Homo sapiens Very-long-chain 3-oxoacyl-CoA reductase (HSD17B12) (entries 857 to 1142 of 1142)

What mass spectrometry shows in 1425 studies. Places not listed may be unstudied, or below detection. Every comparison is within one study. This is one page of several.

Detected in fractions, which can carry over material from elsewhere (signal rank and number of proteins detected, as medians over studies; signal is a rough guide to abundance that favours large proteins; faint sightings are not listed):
NB-EBC1 cells, plasma membrane; #310 of 5000 (1 study)
umbilical vein endothelial cells, mitochondria; #240 of 2900 (1 study)
Kelly cells, plasma membrane; #260 of 3400 (1 study)
HCT116 cells, mitochondria; #240 of 2700 (1 study)
K562 cells, mitochondria insoluble fraction; #240 of 2700 (1 study)
SK-BR-3 cells, membranes; #240 of 2500 (1 study)
CD138+ myeloma plasma cells, cell surface; #88 of 330 (1 study)
fetal cortex cerebroids, insoluble extracellular matrix fraction; #240 of 2500 (1 study)
A549 cells, late endosomes (Homo sapiens with Influenza A virus); #420 of 7200 (1 study)
rhabdomyosarcoma cells, membranes; #330 of 4500 (1 study)
iPSC-derived cortical neurons, insoluble fraction; #290 of 3200 (1 study)
SK-N-BE(2)-C cells, plasma membrane; #360 of 4900 (1 study)
SU-DHL-5 cells, chromatin; #310 of 3400 (1 study)
ARPE-19 cells, early endosomes; #270 of 2600 (1 study)
SUM159PT cells, lipid droplets; #140 of 620 (1 study)
SHEP21N cells, membranes; #320 of 3200 (1 study)
bone marrow, extracellular vesicles; #170 of 950 (1 study)
blood plasma, extracellular vesicles; #290 of 2500 (3 studies, 180 to 640)
HCT116 cells, membranes; #320 of 3100 (2 studies, 310 to 340)
brain white matter, myelin; #400 of 4600 (1 study)
myeloma cell lines, cell surface; #170 of 850 (1 study)
NBL-S cells, plasma membrane; #420 of 4800 (1 study)
HEK293 cells, polysome fractions 9-10; #330 of 2900 (1 study)
SH-SY5Y cells, plasma membrane; #420 of 4600 (1 study)
lung, soluble fraction; #300 of 2300 (1 study)
PC-3 cells, membranes; #420 of 4600 (1 study)
MDS-L cells, nucleus; #310 of 2400 (1 study)
cerebral cortex, microvessels; #490 of 6100 (1 study)
B-ALL cell lines, cell surface; #170 of 750 (1 study)
IMR-90 cells, soluble fraction; #530 of 7100 (1 study)
MIA PaCa-2 cells, membranes; #310 of 2300 (1 study)
vascular smooth muscle cells, extracellular vesicles; #400 of 3900 (1 study)
BEAS-2B cells, cytoplasm; #400 of 3800 (1 study)
LAPC-4 cells, extracellular vesicles; #500 of 5600 (1 study)
kidney organoids, cellular fraction; #430 of 4100 (1 study)
TOM-1 cells, cell surface; #320 of 2300 (1 study)
L363 cells, cell surface; #380 of 3000 (1 study)
induced pluripotent stem cells, mitochondria-enriched membranes; #410 of 3300 (1 study)
P493-6 cells, membranes; #380 of 2700 (1 study)
RS4;11 cells, cell surface; #380 of 2600 (1 study)
AMO-1 cells, cell surface; #380 of 2600 (3 studies, 320 to 550)
SUP-B15 cells, cell surface; #360 of 2300 (1 study)
HCT116 cells, nucleus; #440 of 3500 (3 studies, 240 to 760)
IMR-5 cells, plasma membrane; #510 of 4500 (1 study)
fibroblasts, mitochondria-enriched membranes; #420 of 3100 (1 study)
HEK293 cells, mitochondria; #450 of 3400 (5 studies, 300 to 620)
HEK293F cells, cytoplasm; #590 of 5700 (1 study)
EBV B lymphoblastoid cells, cell surface; #420 of 2700 (1 study)
HEK293 cells, nucleoplasm; #480 of 3400 (1 study)
HEK293T cells, lysosomes; #440 of 2700 (1 study)
BEAS-2B cells, nucleus; #510 of 3600 (1 study)
liver, low-speed pellet; #510 of 3600 (1 study)
pancreatic cancer cell lines, culture medium; #360 of 1800 (1 study)
HL-60 cells, nucleus; #380 of 1900 (1 study)
BJ fibroblasts, protein aggregates; #350 of 1500 (1 study)
retina, RIPA buffer extract; #620 of 4600 (1 study)
NCI-H358 cells in decellularized lung scaffold, extracellular matrix extract (Homo sapiens with Rattus norvegicus); #500 of 3000 (1 study)
foreskin fibroblasts, cytoplasm; #710 of 5900 (1 study)
engineered vascular tissue, ECM-enriched extract (guanidine); #830 of 7800 (1 study)
SH-SY5Y cells, extracellular neuromelanin-like granules; #410 of 1900 (1 study)
SH-SY5Y cells, cell surface; #460 of 2300 (1 study)
iPSC-derived cardiac fibroblast matrix, decellularized extracellular matrix; #730 of 5700 (1 study)
SiHa cells, cytoplasm; #460 of 2200 (1 study)
virions (Human betaherpesvirus 5 with Homo sapiens); #530 of 2800 (1 study)
HAP1 cells, mitochondria; #530 of 2700 (1 study)
BV-173 cells, cell surface; #510 of 2500 (1 study)
trophectoderm stem cells, nanovesicles; #460 of 2100 (1 study)
BEL-1 cells, cell surface; #490 of 2300 (1 study)
virions (Zaire ebolavirus with Homo sapiens); #600 of 3300 (1 study)
HEK293 cells, exported nanoparticle-condensate complexes; #520 of 2500 (1 study)
SEM cells, cell surface; #500 of 2400 (1 study)
MDA-MB-231 cells, nucleus; #720 of 4600 (1 study)
umbilical vein endothelial cells, mitochondria (Homo sapiens with Acinetobacter baumannii); #540 of 2600 (1 study)
ascites, extracellular vesicles; #420 of 1500 (1 study)
engineered vascular tissue, soluble extract; #980 of 8100 (1 study)
plasma cells, cell surface; #660 of 3500 (1 study)
K562 cells, mitochondria soluble fraction; #520 of 2200 (1 study)
NLF cells, plasma membrane; #760 of 4300 (1 study)
fibroblasts, organelles; #950 of 6700 (1 study)
MCF7 cells, membrane and organelle fraction; #500 of 1800 (1 study)
liver, RIPA-soluble fraction; #560 of 2200 (1 study)
KOPN-8 cells, cell surface; #560 of 2100 (1 study)
appendix, lysosome-enriched fraction; #560 of 2100 (1 study)
REH cells, cell surface; #580 of 2300 (1 study)
kidney organoids, extracellular matrix; #730 of 3500 (1 study)
fibroblasts, mitochondria; #600 of 2300 (1 study)
RPMI 8226 cells, cell surface; #680 of 2900 (2 studies, 550 to 800)
PC-3 cells, extracellular vesicles; #760 of 3600 (1 study)
U2OS cells, mitochondrial membranes; #770 of 3600 (1 study)
U2OS cells, mitochondria-enriched membranes; #810 of 3900 (1 study)
SK-N-AS cells, plasma membrane; #870 of 4400 (1 study)
fibroblasts, organelles (Homo sapiens with Murine respirovirus); #1100 of 6700 (1 study)
fetal cortex cerebroids, cellular CHAPS-soluble fraction; #690 of 2700 (1 study)
T128 cells, cell surface; #720 of 2800 (1 study)
IMR-90 cells, insoluble fraction; #1200 of 7300 (1 study)
HEK293T cells, FUS droplets; #690 of 2400 (1 study)
fetal cortex cerebroids, soluble ECM fraction; #770 of 2800 (1 study)
cerebral cortex, synaptoneurosomes; #1100 of 5400 (1 study)
Huh7 cells, cytoplasm; #1100 of 5700 (1 study)
HEK293 cells, soluble fraction; #1100 of 4300 (1 study)
white matter, extracellular vesicles; #1000 of 3500 (1 study)
16HBE14o- cells, microvesicles; #1100 of 3800 (1 study)
fibroblasts, nucleus; #1600 of 6600 (1 study)
fibroblasts, nucleus (Homo sapiens with Murine respirovirus); #1600 of 6600 (1 study)
HEK293T cells, extracellular vesicles; #1200 of 4200 (1 study)

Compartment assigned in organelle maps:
endoplasmic reticulum; Flp-In 293 cells, MRC-5 cells, fibroblasts, HFFF2 cells, U2OS cells, liver, HEK293 cells, SGBS adipocytes, THP-1 cells, iNeurons, CFBE41o- cells, A549 cells

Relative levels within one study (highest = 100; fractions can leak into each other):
SUM149PT cells 100, HCC1419 cells 63, BT-20 cells 59, T47D cells 47, down to MCF7 cells 29
HCC2157 cells 100, MDA-MB-468 cells 61, MDA-MB-231 cells 56, MDA-MB-453 cells 50, down to BT-549 cells 33
hepatocytes 100, hepatic stellate cells 49, Kupffer cells 31, liver sinusoidal endothelial cells 14
induced pluripotent stem cells 100, foreskin fibroblasts 88, embryoid bodies 57
RKO cells 100, HT-29 cells 63, induced pluripotent stem cells 54
A-498 cells 100, ACHN cells 52, ECRF24 cells 44, Caki-1 cells 43, down to Caki-2 cells 30
TOM-1 cells cell surface 100, SUP-B15 cells cell surface 82, RS4;11 cells cell surface 75, EBV B lymphoblastoid cells cell surface 65, down to KOPN-8 cells cell surface 36
ME-1 cells 100, HL-60 cells 84, Kasumi-1 cells 73, MOLM-13 cells 62, down to U-937 cells 3
SK-MEL-3 cells 100, SK-MEL-1 cells 79, G-361 cells 72, SH-4 cells 37, down to A375 cells 26
SUP-B15 cells 100, Kasumi-9 cells 98, P30-OHKUBO cells 80, LC4-1 cells 76, down to Jurkat cells 22
SU.86.86 cells 100, TT cells 74, COR-L24 cells 58, KYSE-270 cells 37
foreskin fibroblasts 100, embryonic stem cells 55, 2102Ep cells 44
NUGC cells 100, MKN cells 78, HFE cells 16
fractions of trophectoderm stem cells: nanovesicles 100, whole 44, extracellular vesicles 35
CAL-33 cells 100, HEK293T cells 88, SK-N-AS cells 57, Jurkat cells 22
RPE1 cells 100, HEK293T cells 99, HCT116 cells 93, U2OS cells 53
SNU-182 cells 100, Hep3B cells 93, PLC/PRF/5 cells 77, HepG2 cells 65, down to PH5CH hepatocytes 22
NCI-H1975 cells 100, SK-MEL-2 cells 85, A431 cells 80, LPS141 cells 70, down to NCI-H2030 cells 14
AsPC-1 cells 100, HPAC cells 87, MIA PaCa-2 cells 72, PANC-1 cells 55, down to SW1990 cells 53
SNU-182 cells 100, Hep3B cells 94, PLC/PRF/5 cells 77, HepG2 cells 65, down to PH5CH-LTm cells 19
astrocytes 100, GIN28 cells 76, GIN31 cells 71, GIN8 cells 49
NIH:OVCAR-3 cells 100, KURAMOCHI cells 81, OVSAHO cells 80, CaOV3 cells 67, down to IGROV1 cells 26
MOLM-16 cells 100, NOMO-1 cells 79, K562 cells 21
MCF10A cells 100, MDA-MB-231 cells 42, BT-549 cells 9
fractions of HEK293T cells: REEP5-positive ER membrane vesicles 100, microsomes 8, whole 3
fractions of HEK293T cells: SEC61b-positive ER membrane vesicles 100, microsomes 15, whole 5
fractions of MDA-MB-231 cells: blebbisomes 100, motile vesicles 92, large extracellular vesicles 60, small extracellular vesicles 6

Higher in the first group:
6 Gy irradiation (48 h) vs untreated, in PBRM1 knockout cells, in human 1BR3-hTERT immortalized fibroblasts: 1.7x (n=2)
PeS-9 (4 µM, 48 h) vs DMSO vehicle, in human 22Rv1 prostate cancer cells: quantified only in PeS-9 48 h (n=3)
CR-1-31-B (10 nM, 36 h) vs DMSO, in human A375 melanoma cells: 1.6x (n=4)
osteogenic induction for 14 days vs growth medium (day 0), mock control cells, in human ASC/TERT1 adipose-derived mesenchymal stem cells carrying an empty vector: 4.1x (n=3)
adipogenic differentiation (14 days) vs undifferentiated, in human bone marrow-derived mesenchymal stromal cells expanded in culture: 2.7x (n=5)
differentiated cells vs stem cells, in differentiated epithelial cells of human colon organoids grown in vitro vs stem cells of human colon organoids grown in vitro: 2.1x (n=3)
1% O2 vs 20% O2 for 7 days, in primary human coronary artery endothelial cells cultured for 7 days: 1.5x (n=5)
omipalisib vs DMSO, in CT5-3hTERT cancer-associated fibroblast spheroids: 1.5x (n=3)
Torin plus ATR inhibitor vs Torin alone, in cultured human cells (FamC set): 1.4x (n=4)
Torin plus ATR inhibitor vs Torin alone, in cultured human cells (FamB set): 1.3x (n=4)
STM METTL3 inhibitor vs DMSO, in cultured human cells: 1.4x (n=4)
rosiglitazone vs solvent control, in adipocytes differentiated in culture from stromal vascular fraction cells of human subcutaneous adipose tissue: 6.1x (n=7)
5 µM FRB44 vs untreated, in patient-derived GNS166 glioma stem cells cultured as adherent neural stem cell cultures: 1.7x (n=4)
5 µM FRB56 vs untreated, in patient-derived GNS166 glioma stem cells cultured as adherent neural stem cell cultures: 1.5x (n=4)
chloroquine vs untreated, in human Hap1 cells: 1.3x (n=2)
IFNγ vs untreated, in human HAP1 wild-type cells: 1.9x (n=3)
miR-195-5p mimic vs negative control mimic, in human HCT116 colorectal cancer cells: 1.5x (n=3)
miR-497-5p mimic vs negative control mimic, in human HCT116 colorectal cancer cells: 1.5x (n=3)
DMAC1 knockout vs wild type, in human HEK293T cells: 3.5x (n=3)
MG132 vs DMSO in cysteine-free medium, in human HEK293T cells: 3.2x (n=4)
14 days on 3D PDMS scaffolds vs day 0, in CD34-positive hematopoietic stem cells from mobilized peripheral blood of healthy donors, expanded in vitro: 1.8x (n=4)
ionizing radiation-induced senescence vs proliferating cells, in human hTERT RPE-1 retinal pigment epithelial cells: 2.1x (n=4)
PHLDA1 silencing vs control shRNA, in human IMR-32 neuroblastoma cells stably transduced with shRNA lentivirus: 1.7x (n=5)
replicative senescent vs proliferative, in NP-40-insoluble fraction of human IMR90 lung fibroblasts: 1.5x (n=4)
replicative senescent vs proliferative, both ATP-supplemented, in NP-40-insoluble fraction of human IMR90 lung fibroblasts: 1.6x (n=4)
Inflachromene (5 days) vs untreated, in proliferative early-passage human IMR90 lung fibroblasts: 1.7x (n=3)
serum starvation (0.01% FBS, 1 day) vs complete medium, in proliferative early-passage human IMR90 lung fibroblasts: 2.1x (n=3)
Ngn2-induced neurons (18 days) vs hiPSCs, in human hiPSC-derived Ngn2-induced neurons vs human hiPSCs: 1.9x (n=2)
day 1 vs day 0 of neuronal differentiation, in H9 human embryonic stem cells differentiating into induced neurons by NGN2 induction: 1.5x (n=2)
day 12 vs day 0 of neuronal differentiation, in H9 human embryonic stem cells differentiating into induced neurons by NGN2 induction: 1.5x (n=2)
FAM134A/C double knockout vs wild type, in day-12 induced neurons derived from human H9 embryonic stem cells: 1.3x (n=3)
FAM134A/B/C triple knockout vs wild type, in day-12 induced neurons derived from human H9 embryonic stem cells: 1.3x (n=3)
Torin vs untreated, in quintuple ER-phagy receptor knockout, in day-12 induced neurons derived from human H9 embryonic stem cells: 1.4x (n=3)
9 days of differentiation vs undifferentiated iPSCs, in human iPSC-derived NGN2-induced glial-free excitatory neurons (igNeurons) differentiated from iPSCs: 3x (n=3)
day 40 neurons vs undifferentiated iPSCs, in human iPSC-derived NGN2-induced glial-free excitatory neurons (igNeurons) differentiated from iPSCs: 2.1x (n=3)
ATG12 knockout vs wild type, in human H9 embryonic stem cell-derived induced neurons at day 20 of differentiation: 1.4x (n=4)
day 7 of neuronal induction vs undifferentiated iPSCs, in human iPSC-derived cells carrying doxycycline-inducible NGN2, cultured feeder-free: 1.5x (n=3)
day 14 of neuronal induction vs undifferentiated iPSCs, in human iPSC-derived cells carrying doxycycline-inducible NGN2, cultured feeder-free: 1.8x (n=3)
day 60 vs day 5 of maturation, cTnC D65A mutant, in human iPSC-derived cardiomyocytes: 1.6x (n=3)
day 7 of neuronal differentiation vs undifferentiated iPSCs, in human KOLF2.1J iPSCs differentiated into neurons in culture: 1.7x (n=5)
day 1 vs day 0 of doxycycline-induced NGN3 differentiation, in human NGN3-inducible iPSC-derived neurons (NGN3m line) differentiated in culture: 1.7x (n=3)
day 3 vs day 0 of doxycycline-induced NGN3 differentiation, in human NGN3-inducible iPSC-derived neurons (NGN3m line) differentiated in culture: 2x (n=3)
day 5 vs day 0 of doxycycline-induced NGN3 differentiation, in human NGN3-inducible iPSC-derived neurons (NGN3m line) differentiated in culture: 2.5x (n=3)
day 4 of differentiation vs day 0 iPSCs, in human Ff-I01 iPSCs differentiated into hepatocyte-like cells in 2D culture: 3.2x (n=2)
day 7 of differentiation vs day 0 iPSCs, in human Ff-I01 iPSCs differentiated into hepatocyte-like cells in 2D culture: 3.4x (n=3)
day 9 of differentiation vs day 0 iPSCs, in human Ff-I01 iPSCs differentiated into hepatocyte-like cells in 2D culture: 2.7x (n=3)
day 11 of differentiation vs day 0 iPSCs, in human Ff-I01 iPSCs differentiated into hepatocyte-like cells in 2D culture: 2.3x (n=3); this study has 3 more such comparisons
ATP6V1E1 knockdown vs non-targeting control, in lysosomes isolated by Lyso-IP from human K562 CRISPRi cells (total lysosomal extract): 1.3x (n=3)
imatinib-resistant ImR vs parental K562, both drug-free, in human K562 chronic myeloid leukemia cells and their imatinib-resistant derivative ImR: 2.1x (n=4)
differentiation day 3 (72 h) vs proliferating myoblasts (day -1), in immortalized human KM155C25 skeletal muscle satellite cells: 1.5x (n=3)
differentiation day 4 (96 h) vs proliferating myoblasts (day -1), in immortalized human KM155C25 skeletal muscle satellite cells: 1.9x (n=3)
compound T (48 h) vs DMSO, in human LNCaP cells: 1.6x (n=3)
day 15 of differentiation vs day 0, wild type, in human LUHMES cells differentiated towards neurons in culture: 1.7x (n=3)
CL1-5 cell line vs CL1-0 cell line, in membrane proteins from human lung adenocarcinoma cell lines: 1.9x (n=3)
M1 macrophages vs monocytes, in monocyte-derived myeloid cells from healthy human blood donors vs monocytes from healthy human blood donors: 3.2x (n=3)
M2 macrophages vs monocytes, in monocyte-derived myeloid cells from healthy human blood donors vs monocytes from healthy human blood donors: 2.7x (n=3)
co-culture with neural progenitor cells vs spheroids alone, in human MCF-7 breast cancer cells FACS-sorted from 3D spheroids: 2.3x (n=4)
long-term estrogen-deprived (LTED) vs parental, both serum-starved and unstimulated, in human MCF7 breast cancer cells: 2.1x (n=3)
long-term estrogen-deprived (LTED) cells in their own estrogen-free medium vs parental cells in normal medium, in human MCF7 breast cancer cells: 1.7x (n=3)
long-term estrogen deprivation vs parental regular medium, in human MCF7 breast cancer cells: 1.9x (n=3)
palbociclib (7 days) vs DMSO, in serum-containing medium, in human MDA-MB-231 breast cancer cells: 2.2x (n=2)
palbociclib (7 days) vs DMSO, serum-free medium for the last 24 h, in human MDA-MB-231 breast cancer cells: 2x (n=3)
Plasmax vs DMEM culture medium, in human MDA-MB-231BR breast cancer cells: quantified only in Plasmax (n=3)
day 10 vs day 1 of differentiation, with IGF1, in primary human myotubes differentiated in culture from skeletal muscle myoblasts in serum-free medium: 1.6x (n=4)
doxycycline-induced CDS2 knockout vs DMSO vehicle, in human OMM2.5 uveal melanoma cells expressing Cas9 with a doxycycline-inducible CDS2 sgRNA: 1.6x (n=3)
day 59 duct-like organoids vs day 13 pancreatic progenitors, in pancreatic cells differentiated in vitro from human embryonic stem cell line HUES8: 2x (n=3)
compound T (48 h) vs DMSO, in human PC3 cells: 1.5x (n=3)
day 8 vs day 0 of neuronal induction, 2D culture, in human ReNcell neural stem cells differentiated into neurons: 2.2x (n=2)
day 18 vs day 0 of neuronal induction, 2D culture, in human ReNcell neural stem cells differentiated into neurons: 3x (n=2)
day 8 vs day 0 of neuronal induction, 3D culture, in human ReNcell neural stem cells differentiated into neurons: 1.9x (n=2)
day 18 vs day 0 of neuronal induction, 3D culture, in human ReNcell neural stem cells differentiated into neurons: 2.4x (n=2)
palbociclib alone (enlarged) vs palbociclib plus Torin1 for 6 days, in human RPE1 cells arrested in G1 with palbociclib: 1.6x (n=3)
enlarged cells vs contact-inhibited cells, both in palbociclib for 6 days, in human RPE1 cells arrested in G1 with palbociclib: 1.3x (n=3)
retinoic acid in 10% FBS for 6 days vs undifferentiated, in human SH-SY5Y neuroblastoma cells: 4.5x (n=3)
retinoic acid then retinoic acid plus TPA in 10% FBS for 6 days vs undifferentiated, in human SH-SY5Y neuroblastoma cells: 3.5x (n=3)
retinoic acid in 3% FBS for 6 days vs undifferentiated, in human SH-SY5Y neuroblastoma cells: 3.7x (n=3)
retinoic acid then retinoic acid plus TPA in 3% FBS for 6 days vs undifferentiated, in human SH-SY5Y neuroblastoma cells: 3.2x (n=3)
differentiation for 10 days vs undifferentiated, wild type, in human SH-SY5Y neuroblastoma cells: 2.7x (n=3)
2 days after wounding vs 1 day after wounding, in full-thickness skin biopsies from leg wounds of healthy older adults: 1.4x (n=14)
DOT1L inhibitor plus EZH2 inhibitor vs DMSO, in human SU-DHL-6 diffuse large B cell lymphoma cells: 1.6x (n=4)
20 nm ammonium gold nanoparticles (15 µg/mL, 24 h) vs untreated, in undifferentiated human THP-1 monocytic cells: 1.5x (n=3)
MVA infection (12 h) vs mock-infected (12 h), in PMA-differentiated human THP-1 macrophages: 1.3x (n=2)
DON vs untreated, in human U1 promonocytic cells latently infected with HIV-1: 1.4x (n=3)
DON plus prostratin vs untreated, in human U1 promonocytic cells latently infected with HIV-1: 1.4x (n=3)
DON vs untreated, in human U937 promonocytic cells: 1.3x (n=3)
DON plus prostratin vs untreated, in human U937 promonocytic cells: 1.3x (n=3)

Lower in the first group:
dBET6-resistant vs parental, in human A1847 ovarian cancer cells: 2x (n=4)
thalidomide-degrader-resistant vs parental, in human A1847 ovarian cancer cells: 1.9x (n=4)
SARS-CoV-2 infection vs mock, in primary human brain astrocytes cultured from healthy cortical tissue: 1.5x (n=3)
HIV-1 and SARS-CoV-2 co-infection vs mock, in primary human brain astrocytes cultured from healthy cortical tissue: 1.6x (n=3)
BT-549 triple-negative breast cancer cells vs non-tumorigenic MCF-10A cells, in human BT-549 breast cancer cells vs human MCF-10A breast epithelial cells: 11x (n=9)
cortical organoids (IDMA medium) vs undifferentiated iPSCs, in 10-week cortical organoids differentiated from human induced pluripotent stem cells vs human induced pluripotent stem cells (UCLiOO017-A-1 line): 2.3x (n=3)
Torin vs DMSO, in cultured human cells (FamC set): 1.4x (n=4)
embryoid bodies vs iPSCs, in embryoid bodies differentiated from human hi12 iPSCs vs human hi12 induced pluripotent stem cells: 1.7x (n=3)
ADAM12S overexpression vs ZsGreen control, in human H1688 small cell lung cancer cells stably expressing ZsGreen: 1.8x (n=3)
IFNα2a vs untreated, in USP18 knockout, in human HAP1 cells: 1.7x (n=3)
HNF4A DNA-binding domain deletion vs wild type, at day 9, in hepatic progenitor cells (day 9 of differentiation) derived from human embryonic stem cells: 1.7x (n=4)
PSTK knockout vs wild type, in human HT-1080 cells: 3x (n=5)
PSTK knockout vs wild type, both treated with BSO, in human HT-1080 cells: 3.3x (n=5)
25 µM mitragynine (24 h) vs DMSO vehicle, in human HT-29 colorectal adenocarcinoma cells: 2.7x (n=5)
50 µM mitragynine (24 h) vs DMSO vehicle, in human HT-29 colorectal adenocarcinoma cells: 2.1x (n=5)
aneurysm tissue without thrombus vs control aorta, in infrarenal abdominal aorta tissue from human adults: 1.7x (n=5)
chronic BRAF-inhibitor resistant vs parental, both DMSO-treated, in human K029A melanoma cells: 2x (n=3)
hepatocellular carcinoma tumor vs adjacent non-tumor tissue, in liver tissue from patients with hepatocellular carcinoma: 1.8x (n=124)
hepatocellular carcinoma tumor vs matched adjacent non-tumor tissue, in liver tissue of hepatocellular carcinoma patients: 2x (n=8)
lymphocyte-rich hepatocellular carcinoma vs adjacent normal tissue, in formalin-fixed paraffin-embedded liver tissue from patients with hepatocellular carcinoma: 2.3x (n=13)
LNCaP prostate cancer cells vs benign RWPE-1 cells, both in MEM, in human LNCaP prostate cancer cells vs human RWPE-1 benign prostate epithelial cells: 2.9x (n=3)
MDA-MB-231 triple-negative breast cancer cells vs non-tumorigenic MCF-10A cells, in human MDA-MB-231 breast cancer cells vs human MCF-10A breast epithelial cells: 2.3x (n=9)
formalin-fixed paraffin-embedded vs fresh frozen preservation, in WHO grade I meningioma tumour tissue from patients: 1.8x (n=8)
TA shRNA knockdown vs wild type (10 days), in human MKL-1 Merkel cell carcinoma cells: 2x (n=3)
baicalein vs control, both stimulated with TGF-β1, in human MRC-5 lung fibroblast cells: 1.6x (n=3)
neural progenitor cells vs pluripotent stem cells, in neural progenitor cells differentiated from human induced pluripotent stem cells vs human induced pluripotent stem cells: 1.9x (n=6)
day 21 neural stem cells vs day 0 iPSCs, in 3D neural stem cell spheroids derived from human SBAD2 iPSCs by neural induction vs human SBAD2 induced pluripotent stem cells: 1.6x (n=5)
acinar cell carcinoma vs normal, in formalin-fixed paraffin-embedded pancreas tissue from people: 2.3x (n=9)
pancreatoblastoma vs normal, in formalin-fixed paraffin-embedded pancreas tissue from people: 3x (n=9)
pancreatic ductal adenocarcinoma vs normal, in formalin-fixed paraffin-embedded pancreas tissue from people: 2.5x (n=9)
4 days vs 0 min of differentiation, in human pluripotent stem cells differentiating into cerebral organoids: 1.4x (n=4)
etoposide-resistant WERI-ETOR vs parental WERI-RB1, in human WERI-RB1 retinoblastoma cells: 2.8x (n=5)

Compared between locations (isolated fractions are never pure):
embryonal carcinoma cells vs foreskin fibroblasts, in Homo sapiens: 2.1x lower (n=3)
adipocyte-fraction EVs vs stromal vascular fraction EVs, in Homo sapiens extracellular vesicles: 8.5x higher (n=11)
primary adipocytes vs stromal vascular fraction, in Homo sapiens: 1.6x higher (n=7)
density fraction 4 (endo-lysosomal-enriched EVs) vs fraction 1 (plasma membrane-enriched EVs), in extracellular vesicles isolated by density gradient from postmortem brain tissue of individuals with Alzheimer's disease: 1.5x higher (n=8)
density fraction 7 (mitochondria-enriched EVs) vs fraction 4 (endo-lysosomal-enriched EVs), in extracellular vesicles isolated by density gradient from postmortem brain tissue of individuals with Alzheimer's disease: 1.5x higher (n=8)
density fraction 8 vs fraction 1, in extracellular vesicles isolated by density gradient from postmortem brain tissue of individuals with Alzheimer's disease: 2.1x higher (n=5)
immune-enriched vs tumor-enriched cellular neighborhood, in archival FFPE triple-negative breast cancer tissue, laser-microdissected cellular neighborhoods: 1.7x higher (n=4)
membrane/organelle fraction vs cytosol, resting cells, in Homo sapiens CD4+ T cells: 3x higher (n=3)
isolated cerebral vessels vs bulk cortical tissue, in cortical brain tissue of healthy adult humans: 4.6x higher (n=4)
nucleus vs cytoplasm in mock-infected cells, in Homo sapiens cultured cells: 16x lower (n=4)
cultured fibroblasts vs cultured keratinocytes, in Homo sapiens: 2.9x lower (n=5)
embryonic stem cells vs foreskin fibroblasts, in Homo sapiens: 1.8x lower (n=3)
fibroblastic foci vs IPF alveoli, in laser-capture microdissected formalin-fixed lung tissue from humans: 1.7x higher (n=12)
nuclear vs cytoplasmic fraction, mock-infected, in Homo sapiens foreskin fibroblasts: 3.6x lower (n=3)
HCT116 vs HCT15 cells, both with BSA vehicle, in Homo sapiens: 1.8x lower (n=6)
nuclear fraction vs cytoplasmic fraction, in Homo sapiens HEK293F cells: 11x lower (n=4)
microsomes vs cell lysate, in human HEK293T cells expressing cleavable epitope-tagged REEP5: 3x higher (n=3)
microsomes vs cell lysate, in human HEK293T cells expressing cleavable epitope-tagged SEC61b: 2.5x higher (n=3)
hepatic stellate cells vs hepatocytes, in Homo sapiens: 1.9x lower (n=3)
HepG2 cells vs PH5CH hepatocytes, in Homo sapiens: 2.9x higher (n=3)
Huh-7 Lunet hepatoma cells vs HEK293 cells, in Homo sapiens: 1.7x higher (n=4)
HUVECs vs iPSCs, in Homo sapiens: 1.5x higher (n=3)
hiPS cells vs HEK293 cells, both carrying inducible KRAB-dCas9, in Homo sapiens: 1.8x higher (n=3)
CD44-negative GLAST-negative oligodendrocyte-like cells vs CD44-positive GLAST-positive astrocyte-like cells, in sorted cells of the IDH1-mutant astrocytoma-derived line LGG275 after growth factor withdrawal: 1.8x lower (n=3)
liver sinusoidal endothelial cells vs hepatocytes, in Homo sapiens: 6.9x lower (n=3)
MCF-7 vs HEK293 cells, in Homo sapiens: 1.7x lower (n=3)
MoVes vs small EVs, in extracellular vesicles from human MDA-MB-231 breast cancer cells: 16x higher (n=3)
monocytes vs CD8+ T cells, in Homo sapiens: 3.9x higher (n=4)
nucleus vs cytosol, in human neural stem cells: 1.9x higher (n=4)
stroma vs tumor epithelium, in Homo sapiens: 2.8x lower (n=15)
PC3 vs 22RV1 cells, both vehicle controls in full medium, in Homo sapiens: 4.5x higher (n=2)
RKO cells vs iPSCs, in Homo sapiens: 1.8x higher (n=3)
small extracellular vesicles vs cell lysate, in human SW480 colorectal cancer cells: 5.8x lower (n=3)
large extracellular vesicles vs cell lysate, in human SW620 colorectal cancer cells: 2.3x lower (n=3)

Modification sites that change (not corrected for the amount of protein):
K261 acetylation (Q53GQ0): KANSL2 knockout vs wild type, in human JJN3 multiple myeloma cells: 1.5x lower (n=4)